Title: PF3D7_1407500 (Multifunctional methyltransferase subunit TRM112, putative), Plasmodium falciparum

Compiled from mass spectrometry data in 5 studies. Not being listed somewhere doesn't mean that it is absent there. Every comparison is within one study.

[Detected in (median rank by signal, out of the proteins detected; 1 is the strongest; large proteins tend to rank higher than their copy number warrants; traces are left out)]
* asexual blood stage (Plasmodium falciparum with Homo sapiens) [rank 740 of 5900 (1 study)]
* stage V gametocytes [rank 650 of 2300 (1 study)]
* cultured cells [rank 1200 of 3800 (2 studies, 1200 to 1300)]
* cultured cells (Plasmodium falciparum with Homo sapiens) [rank 1100 of 2600 (1 study)]
* gametocytes [rank 1500 of 4300 (1 study)]